**Cck (Cholecystokinin), Rattus norvegicus**

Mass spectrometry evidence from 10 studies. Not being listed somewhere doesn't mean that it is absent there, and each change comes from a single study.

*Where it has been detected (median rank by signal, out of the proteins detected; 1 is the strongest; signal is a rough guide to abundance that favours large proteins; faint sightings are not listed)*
- amygdala: #1 of 76 (1 study)
- dorsal striatum: #1 of 66 (1 study)
- prefrontal cortex: #1 of 64 (1 study)
- hypothalamus: #7 of 77 (1 study)
- nucleus accumbens: #160 of 4600 (3 studies, 2 to 1800)
- medial prefrontal cortex: #1200 of 4500 (1 study)
- hippocampus: #1500 of 6400 (4 studies, 1100 to 4200)
- neocortex: #1600 of 3300 (1 study)
- frontal cortex: #3000 of 4800 (1 study)
- INS-1E cells: #6300 of 10000 (1 study)

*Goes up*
- hippocampus of 8.5-month-old male rats | NHE6 knockout vs wild type | 1.5× (n=7)

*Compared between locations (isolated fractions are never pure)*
- Rattus norvegicus brain | synaptic vesicle fraction vs synaptosome fraction | 3.9× lower (n=3)